**N-Methylhydantoin**

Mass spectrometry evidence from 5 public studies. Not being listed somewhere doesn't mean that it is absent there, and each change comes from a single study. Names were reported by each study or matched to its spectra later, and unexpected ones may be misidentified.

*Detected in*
  urine (Homo sapiens) | 2 studies
  feces (Homo sapiens) | 1 study
  rumen fluid (Ovis aries) | 1 study
  feces (microbial community with Homo sapiens) | 1 study